# 18S rRNA (guanine-N(7))-methyltransferase (Bud23) in Rattus norvegicus [B1H275]

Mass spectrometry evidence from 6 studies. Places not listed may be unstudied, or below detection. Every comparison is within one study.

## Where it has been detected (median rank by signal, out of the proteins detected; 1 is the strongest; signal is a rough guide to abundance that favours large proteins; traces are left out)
INS-1 cells	rank 2700 of 5000 (1 study)
PC12 cells	rank 2500 of 3900 (1 study)
heart primordium	rank 3400 of 7200 (1 study)
INS-1E cells	rank 4000 of 10000 (1 study)
thymus	rank 2600 of 3800 (1 study)
cultured neuronal cells	rank 3500 of 6300 (1 study)
primitive heart tube	rank 3800 of 7100 (1 study)

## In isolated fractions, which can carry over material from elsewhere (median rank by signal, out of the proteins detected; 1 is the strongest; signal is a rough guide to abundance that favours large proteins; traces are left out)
INS-1E cells, membranes	rank 2400 of 9300 (1 study)

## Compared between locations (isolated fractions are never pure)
Rattus norvegicus INS-1E cells | membrane fraction vs total lysate | 1.6x higher (n=3)